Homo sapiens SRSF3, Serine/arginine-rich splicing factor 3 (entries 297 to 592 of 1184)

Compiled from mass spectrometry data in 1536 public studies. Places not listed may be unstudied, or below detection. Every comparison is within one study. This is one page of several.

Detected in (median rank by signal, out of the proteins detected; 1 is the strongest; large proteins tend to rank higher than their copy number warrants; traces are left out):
  olfactory neuroepithelial cells; #230 of 2900 (1 study)
  SNU-387 cells; #340 of 6300 (2 studies, 150 to 530)
  SK-N-SH cells; #250 of 3300 (1 study)
  OE33 cells; #290 of 4600 (2 studies, 210 to 370)
  HUVEC; #340 of 6300 (6 studies, 79 to 1100)
  KCNR cells; #410 of 8700 (1 study)
  iPSC-derived cardiomyocytes; #300 of 4600 (8 studies, middle half 230 to 390)
  bone marrow mesenchymal progenitor cells; #260 of 3500 (1 study)
  embryoid bodies; #380 of 7200 (1 study)
  Panc-1 cells; #320 of 5300 (9 studies, middle half 200 to 400)
  HGEK-16 gingival keratinocytes; #250 of 3100 (1 study)
  neural stem cell spheroids; #230 of 2600 (1 study)
  H226 cells; #250 of 3100 (1 study)
  BJ-5ta cells; #360 of 6400 (1 study)
  Mono-Mac-6 cells; #350 of 6000 (1 study)
  KG-1a cells; #350 of 6000 (1 study)
  spleen; #260 of 3200 (1 study)
  skin fibroblasts; #300 of 4400 (7 studies, 71 to 760)
  SK-OV-3 cells; #280 of 3900 (5 studies, 88 to 620)
  SW480 cells; #370 of 6500 (9 studies, middle half 230 to 450)
  ME-1 cells; #350 of 5800 (1 study)
  head and neck squamous cell carcinoma tumor; #440 of 9200 (1 study)
  BLM cells; #400 of 7700 (1 study)
  RPMI-8226 cells; #320 of 4900 (3 studies, 190 to 540)
  2-cell embryo; #360 of 6100 (1 study)
  frontal lobe; #250 of 3000 (1 study)
  regulatory T cells; #260 of 3100 (1 study)
  UMRC-2 cells; #230 of 2400 (1 study)
  CD8+ T cell clones; #250 of 2800 (1 study)
  Caco-2 cells; #330 of 4900 (6 studies, 200 to 720)
  NB4 cells; #330 of 4900 (2 studies, 290 to 370)
  high-grade glioma; #280 of 3500 (2 studies, 140 to 420)
  C3A cells; #280 of 3400 (1 study)
  conventional CD4+ T cells; #260 of 3000 (1 study)
  COR-L24 cells; #440 of 8500 (1 study)
  NT2-D1 cells; #330 of 4800 (1 study)
  circulating osteoprogenitor cells; #250 of 2900 (1 study)
  PNT1A cells; #350 of 5300 (1 study)
  gastric tumor tissue immune cells; #190 of 1600 (1 study)
  PL-21 cells; #360 of 5700 (1 study)
  iPSC-derived neurons; #400 of 6800 (6 studies, 38 to 3400)
  induced regulatory T cells; #290 of 3500 (1 study)
  CD3+ T cells; #270 of 3100 (1 study)
  monocytes; #260 of 2900 (4 studies, 150 to 630)
  A1847 cells; #330 of 4400 (1 study)
  SIG-M5 cells; #380 of 5800 (1 study)
  HCT116 cells; #360 of 5100 (34 studies, middle half 270 to 680)
  BT-474 cells; #380 of 5800 (4 studies, 200 to 2000)
  D283 Med cells; #490 of 9600 (1 study)
  NCI-H1650 cells; #290 of 3300 (1 study)
  iPSC-derived cardioids; #340 of 4600 (1 study)
  Huh7 cells (Homo sapiens with SARS coronavirus); #410 of 6500 (1 study)
  bile duct; #270 of 2800 (2 studies, 200 to 330)
  WPMY-1 cells; #280 of 3100 (1 study)
  RD cells; #450 of 7700 (2 studies, 370 to 530)
  pancreatic tumor; #360 of 5100 (4 studies, 270 to 2300)
  U251 cells; #380 of 5400 (3 studies, 150 to 820)
  Caki-1 cells; #240 of 2200 (3 studies, 160 to 480)
  A549 cells (Homo sapiens with Influenza B virus); #370 of 5300 (1 study)
  articular chondrocytes; #440 of 7200 (1 study)
  skin organoid epidermis; #430 of 7100 (1 study)
  metastatic pancreatic ductal adenocarcinoma tumor; #430 of 7000 (1 study)
  2102Ep cells; #290 of 3200 (1 study)
  SCC61 cells; #300 of 3300 (1 study)
  skull; #340 of 4200 (2 studies, 140 to 540)
  pericytes; #420 of 6500 (1 study)
  vertebra; #400 of 5700 (1 study)
  CD4+CCR6+ T cells; #370 of 5000 (1 study)
  MDA-MB-415 cells; #330 of 4000 (1 study)
  hTERT RPE-1 cells; #440 of 7100 (3 studies, 280 to 770)
  ovary; #320 of 3600 (2 studies, 98 to 530)
  OCI-AML5 cells; #400 of 5900 (1 study)
  stratum corneum; #310 of 3500 (1 study)
  epidermal keratinocytes; #290 of 2900 (3 studies, 260 to 390)
  KM12 cells; #390 of 5500 (2 studies, 190 to 600)
  SK-N-BE(2) cells (Homo sapiens with Human alphaherpesvirus 3); #400 of 5600 (1 study)
  breast lobules; #160 of 900 (1 study)
  LNCaP cells; #380 of 5000 (8 studies, middle half 260 to 930)
  RKO cells; #390 of 5200 (9 studies, middle half 300 to 910)
  MCF10A cells; #320 of 3400 (11 studies, middle half 220 to 420)
  H4 cells; #390 of 5100 (1 study)
  monocyte-derived mature dendritic cells (Homo sapiens with Human alphaherpesvirus 2); #340 of 3900 (1 study)
  Kasumi-1 cells; #360 of 4500 (3 studies, 200 to 780)
  memory T cells; #400 of 5500 (1 study)
  ERα-CALUX cells; #380 of 4700 (1 study)
  intestinal organoid monolayers (Homo sapiens with microbial community); #440 of 6300 (1 study)
  H1944 cells; #280 of 2700 (1 study)
  CHP-212 cells; #240 of 1900 (1 study)
  CD34+ bone marrow cells; #350 of 4100 (1 study)
  activated CD4+ T cells; #320 of 3400 (1 study)
  MDA-MB-231 cells; #360 of 4100 (38 studies, middle half 260 to 620)
  menstrual blood-derived mesenchymal stem cells; #200 of 1300 (1 study)
  RS4;11 cells; #430 of 5800 (1 study)
  H1792 cells; #300 of 2900 (1 study)
  intracellular in epithelial cells (Pseudomonas aeruginosa with Homo sapiens); #360 of 4200 (1 study)
  ovarian tumor; #480 of 7300 (3 studies, 280 to 530)
  A549-ACE2 cells (Homo sapiens with Severe acute respiratory syndrome coronavirus 2); #430 of 5700 (3 studies, 300 to 1100)
  bone marrow plasma cells; #400 of 4900 (2 studies, 290 to 510)
  A549 cells; #450 of 6200 (30 studies, middle half 170 to 990)
  LS180 cells; #600 of 11000 (1 study)
  lung; #320 of 3200 (10 studies, middle half 270 to 660)
  pancreatic neuroendocrine neoplasm; #480 of 7000 (1 study)
  SEM cells; #520 of 8100 (1 study)
  olfactory mucosa; #330 of 3300 (1 study)
  glioma stem cells; #480 of 7000 (3 studies, 330 to 1100)
  epidermis; #280 of 2300 (3 studies, 140 to 650)
  HEK293T cells (Homo sapiens with Human immunodeficiency virus 2); #170 of 820 (1 study)
  NALM-6 cells; #530 of 8100 (1 study)
  iPSC-derived myoblasts; #450 of 5700 (1 study)
  SD-1 cells; #450 of 5700 (1 study)
  A549-ACE2 cells (Homo sapiens with Severe acute respiratory syndrome-related coronavirus); #450 of 5700 (1 study)
  HPDE cells; #300 of 2500 (1 study)
  Huh1 cells; #460 of 5900 (2 studies, 100 to 810)
  esophagus; #410 of 4600 (4 studies, 98 to 1900)
  WM-266-4 cells; #300 of 2500 (1 study)
  PC-3 cells; #480 of 6400 (9 studies, middle half 420 to 910)
  HFF-1 cells; #420 of 4700 (4 studies, 260 to 630)
  tonsil; #360 of 3600 (2 studies, 130 to 590)
  A431/CCKBR cells; #360 of 3500 (1 study)
  acute myeloid leukemia cells; #400 of 4300 (1 study)
  RPTEC/TERT1 cells; #350 of 3300 (2 studies, 350 to 360)
  breast cell lines; #300 of 2300 (1 study)
  mature monocyte-derived dendritic cells; #380 of 3800 (1 study)
  dermal fibroblasts; #460 of 5700 (9 studies, middle half 270 to 590)
  LN-18 cells; #290 of 2300 (1 study)
  A549 cells (Homo sapiens with Influenza A virus); #520 of 7100 (4 studies, 300 to 770)
  placental villi; #350 of 3200 (1 study)
  aortic endothelial cells; #490 of 6100 (2 studies, 93 to 880)
  thyroid gland; #400 of 4100 (2 studies, 86 to 710)
  monocyte-derived mature dendritic cells (Homo sapiens with Human alphaherpesvirus 1); #390 of 3900 (1 study)
  Huh7 cells (Homo sapiens with Poliovirus); #260 of 1800 (1 study)
  786-O cells; #270 of 1900 (2 studies, 240 to 300)
  mature monocyte-derived dendritic cells (Homo sapiens with human herpesvirus 2); #390 of 3800 (1 study)
  mature monocyte-derived dendritic cells (Homo sapiens with human herpesvirus 1); #380 of 3800 (1 study)
  exocrine pancreas; #480 of 5800 (2 studies, 150 to 810)
  stem cell-derived cardiomyocyte aggregates; #400 of 4000 (1 study)
  NCI-H1975 cells; #470 of 5500 (2 studies, 370 to 560)
  WM239A cells; #540 of 7200 (1 study)
  A549-ACE2 cells; #480 of 5700 (3 studies, 350 to 1100)
  cerebellum; #380 of 3500 (4 studies, 220 to 1200)
  HaCaT cells; #310 of 2300 (10 studies, middle half 190 to 460)
  SK-BR-3 cells; #480 of 5600 (3 studies, 64 to 2100)
  monocyte-derived mature dendritic cells; #400 of 3900 (1 study)
  HFF-1 cells (Homo sapiens with Human betaherpesvirus 5); #450 of 5100 (1 study)
  iPSC-derived microglia; #520 of 6500 (3 studies, 390 to 790)
  cultured cancer cells; #590 of 8300 (1 study)
  OMM2.5 cells; #370 of 3400 (1 study)
  iPSC-derived neural stem cells (Homo sapiens with Zika virus); #250 of 1500 (1 study)
  stem cell-derived cerebral organoids; #480 of 5600 (1 study)
  C-28/I2 cells; #400 of 3800 (1 study)
  N/TERT keratinocytes; #450 of 4700 (1 study)
  primary hepatocytes; #460 of 4900 (3 studies, 410 to 700)
  iPSC-derived macrophages; #440 of 4500 (4 studies, 160 to 1000)
  HSMM-C3 cells; #420 of 4100 (1 study)
  HBEC3-KT cells; #450 of 4600 (1 study)
  bone marrow mesenchymal stem cells; #420 of 4000 (3 studies, 350 to 1100)
  mature scar; #250 of 1400 (1 study)
  air-liquid interface bronchial epithelial cultures (Homo sapiens with Rhinovirus C); #290 of 1900 (1 study)
  Caki-2 cells; #310 of 2100 (2 studies, 150 to 460)
  placental villi (Homo sapiens with Zika virus); #380 of 3200 (1 study)
  epidermis of skin equivalent; #410 of 3700 (1 study)
  RPE1 cells; #370 of 3000 (5 studies, 320 to 1400)
  451Lu cells; #430 of 4000 (1 study)
  RH36 cells; #440 of 4300 (1 study)
  melanoma; #580 of 7300 (3 studies, 110 to 1700)
  myotubes; #340 of 2500 (3 studies, 300 to 360)
  Ishikawa cells; #500 of 5400 (2 studies)
  U-87 MG cells; #490 of 5200 (4 studies, 110 to 710)
  keratinocytes; #440 of 4100 (6 studies, 160 to 810)
  ascending colon; #330 of 2300 (1 study)
  ECRF24 cells; #400 of 3300 (1 study)
  SUIT-2 cells; #330 of 2300 (2 studies, 310 to 350)
  skin; #400 of 3400 (9 studies, middle half 240 to 890)
  CHLA-266 cells; #360 of 2700 (1 study)
  SKOV3-IP1 cells; #560 of 6300 (1 study)
  N/TERT-1 keratinocytes; #580 of 6900 (1 study)
  Huh7 cells (Homo sapiens with Severe acute respiratory syndrome coronavirus 2); #540 of 5900 (2 studies, 210 to 870)
  middle temporal gyrus; #400 of 3200 (1 study)
  MDA-MB-468 cells; #530 of 5600 (5 studies, 250 to 1700)
  mesenchymal stem cells; #490 of 4800 (4 studies, 200 to 920)
  glioblastoma; #420 of 3400 (6 studies, 170 to 1800)
  left ventricle myocardium; #380 of 2800 (1 study)
  LN-229 cells; #380 of 2900 (1 study)
  iPSC-derived neural stem cells; #280 of 1500 (1 study)
  patient-derived tumoroids; #580 of 6600 (1 study)
  lung tumor; #490 of 4700 (5 studies, 200 to 2000)
  anterior lens capsule; #530 of 5500 (1 study)
  THP-1 cells (Homo sapiens with Mycobacterium marinum); #400 of 3100 (1 study)
  gastric tumor tissue; #280 of 1500 (1 study)
  sensorimotor cortex; #410 of 3200 (1 study)
  colorectal tumor; #460 of 4000 (5 studies, 130 to 590)
  adrenal gland; #570 of 6300 (3 studies, 140 to 2300)
  KGN cells; #460 of 4100 (3 studies, 230 to 630)
  HGEK-16 gingival keratinocytes (Homo sapiens with Aggregatibacter aphrophilus); #420 of 3300 (1 study)
  monocyte-derived dendritic cells; #340 of 2100 (1 study)
  nasal epithelium ALI culture; #480 of 4300 (1 study)
  AGS cells; #540 of 5300 (3 studies, 150 to 560)
  tumor-associated macrophages; #510 of 4700 (2 studies, 100 to 920)
  glioblastoma stem cells; #410 of 2900 (2 studies, 320 to 490)
  iPSC-derived neural stem cells (Homo sapiens with Dengue virus); #290 of 1500 (1 study)
  peripheral blood mononuclear cells; #590 of 5900 (5 studies, 190 to 2900)
  nasal epithelium ALI culture (Homo sapiens with Severe acute respiratory syndrome coronavirus 2); #500 of 4300 (1 study)
  SK-MEL-28 cells; #640 of 7000 (2 studies, 340 to 940)
  PL45 cells; #380 of 2500 (1 study)
  tumor interstitial fluid; #360 of 2200 (1 study)
  motor cortex; #420 of 3000 (1 study)
  ReN-derived astrocytes; #370 of 2300 (1 study)
  MNT-1 cells; #580 of 5800 (2 studies, 190 to 980)
  SW480 and SW620 cells; #470 of 3700 (1 study)
  BxPC-3 cells; #410 of 2800 (4 studies, 210 to 430)
  fibroblasts; #580 of 5700 (6 studies, 120 to 2700)
  differentiated neural progenitor cells; #600 of 5900 (1 study)
  alveolar type 2 epithelial cells; #400 of 2600 (1 study)
  MCF7 and T47D cells; #680 of 7400 (1 study)
  epithelial cells; #420 of 2900 (1 study)
  bone marrow mesenchymal stromal cells; #550 of 4800 (2 studies, 240 to 860)
  ovarian clear cell carcinoma cells; #620 of 6100 (1 study)
  HEK293A cells; #520 of 4400 (1 study)
  U2OS cells; #550 of 4800 (20 studies, middle half 380 to 1200)
  granulosa cells; #500 of 4000 (4 studies, 130 to 1200)
  SU-DIPGXIII cells; #410 of 2600 (1 study)
  esophageal epithelium; #400 of 2500 (1 study)
  testicular peritubular cells; #410 of 2600 (2 studies, 380 to 440)
  KM12L4a cells; #610 of 5600 (1 study)
  OCI cells; #440 of 2900 (1 study)
  T47D cells; #530 of 4300 (8 studies, middle half 340 to 830)
  HGEK-16 gingival keratinocytes (Homo sapiens with Aggregatibacter aphrophilus with Aggregatibacter actinomycetemcomitans); #470 of 3300 (1 study)
  small airway; #420 of 2600 (1 study)
  LS1034 cells; #730 of 7900 (1 study)
  osteosarcoma cells; #700 of 7100 (1 study)
  DKFZ-BT66 cells; #630 of 5700 (1 study)
  mammary epithelial and breast cancer cell lines; #540 of 4300 (1 study)
  gingival epithelial cells; #280 of 1100 (1 study)
  92-1 cells; #450 of 2900 (1 study)
  DKFZ-BT40 cells; #630 of 5600 (1 study)
  HGEK-16 gingival keratinocytes (Homo sapiens with Aggregatibacter actinomycetemcomitans); #480 of 3300 (1 study)
  uterine fluid; #420 of 2400 (1 study)
  CFPAC-1 cells; #390 of 2200 (2 studies, 340 to 450)
  QH cells; #500 of 3500 (1 study)
  1BR3-hTERT cells; #730 of 7400 (1 study)
  blood neutrophils; #530 of 3900 (8 studies, middle half 450 to 600)
  cardiac fibroblasts; #480 of 3200 (2 studies, 380 to 590)
  synovial fibroblasts; #550 of 4100 (2 studies, 310 to 790)
  LNCaP-abl cells; #370 of 1900 (1 study)
  UPMD2 cells; #490 of 3200 (1 study)
  kidney; #470 of 3000 (7 studies, 240 to 2600)
  enteroids; #690 of 6300 (1 study)
  C1R cells; #420 of 2200 (1 study)
  monocyte-derived macrophages; #580 of 4300 (9 studies, middle half 250 to 740)
  kidney tubular epithelial cells; #840 of 9200 (1 study)
  liver sinusoidal endothelial cells; #730 of 6800 (1 study)
  ACHN cells; #520 of 3400 (1 study)
  THP-1 macrophages; #500 of 3200 (11 studies, middle half 270 to 700)
  AsPC-1 cells; #560 of 4000 (3 studies, 310 to 630)
  KMS-34 cells; #610 of 4700 (1 study)
  KBM-7 cells; #780 of 7500 (1 study)
  H4 neuroglioma cells; #530 of 3500 (1 study)
  HCC1937 cells; #570 of 4100 (1 study)
  BT-549 cells; #690 of 5900 (4 studies, 280 to 1200)
  hepatic progenitor cells; #520 of 3400 (1 study)
  SCaBER cells; #660 of 5400 (1 study)
  monocytes (Homo sapiens with Zika virus); #480 of 2800 (1 study)
  MCF7-TR cells; #330 of 1300 (1 study)
  NCI-H838 cells; #520 of 3100 (1 study)
  colorectal cancer organoids; #620 of 4600 (4 studies, 360 to 1600)
  lentoid bodies; #860 of 8700 (1 study)
  SNU-C5 cells; #830 of 8000 (1 study)
  NT2 cells; #730 of 6100 (2 studies, 43 to 1400)
  pancreatic duct-like organoids; #680 of 5200 (2 studies, 260 to 1100)
  SNU-C5 cells (Homo sapiens with Escherichia coli); #900 of 9100 (1 study)
  duodenum; #350 of 1300 (2 studies, 290 to 400)
  Capan-2 cells; #470 of 2400 (3 studies, 320 to 820)
  OECM-1 cells; #780 of 6700 (1 study)
  coronary artery endothelial cells; #600 of 3900 (4 studies, 62 to 1200)
  HCC38 cells; #300 of 960 (1 study)
  skin mast cells; #520 of 2900 (1 study)
  thoracic aorta; #790 of 6800 (1 study)
  HepaRG cells; #450 of 2200 (3 studies, 420 to 610)
  tumor pericytes; #720 of 5600 (1 study)
  Ewing sarcoma xenograft tumors (Homo sapiens with Mus musculus); #720 of 5600 (1 study)
  MKN cells; #460 of 2200 (1 study)
  colon; #640 of 4400 (7 studies, 220 to 2000)
  Expi293F cells; #560 of 3400 (1 study)
  trophoblast stem cells; #700 of 5200 (2 studies, 66 to 1300)
  distal colon; #380 of 1600 (1 study)
  proximal colon; #390 of 1600 (1 study)
  GP2d cells; #770 of 6200 (1 study)
  myoblasts; #510 of 2700 (2 studies, 350 to 670)
  foreskin fibroblasts; #540 of 3000 (3 studies, 430 to 1300)
  Hs 766T cells; #480 of 2400 (2 studies, 420 to 550)
  brown adipocytes; #550 of 3100 (1 study)
  iPSC-derived astrocytes (Homo sapiens with JC polyomavirus); #860 of 7600 (1 study)
  iPS cells; #580 of 3400 (5 studies, 64 to 810)
  LM2 cells; #860 of 7400 (1 study)
  dermis; #500 of 2500 (2 studies, 280 to 720)
  glomerulus; #540 of 2900 (2 studies, 89 to 1000)